# ygdR, Uncharacterized lipoprotein YgdR, Escherichia coli

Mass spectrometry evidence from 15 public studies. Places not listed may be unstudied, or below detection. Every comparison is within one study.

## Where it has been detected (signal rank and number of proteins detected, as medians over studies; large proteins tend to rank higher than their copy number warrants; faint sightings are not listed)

biofilm — #660 of 2400 (1 study)
cultured cells — #1100 of 2100 (11 studies, middle half 620 to 1400)

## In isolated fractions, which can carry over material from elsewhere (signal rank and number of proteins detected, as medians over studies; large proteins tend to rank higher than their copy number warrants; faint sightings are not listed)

cultured cells, extracellular vesicles — #160 of 580 (1 study)
cultured cells, membranes — #250 of 1300 (1 study)

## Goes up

periplasmic hGH production (DsbA signal peptide) vs empty vector [Escherichia coli W3110 Δrha cells carrying a rhamnose-inducible expression vector, grown in LB]: quantified only in DsbA-hGH (n=3)
tsp deletion vs wild type [Escherichia coli K-12 MG1655 cells in late stationary phase LB culture]: 1.6-fold (n=3)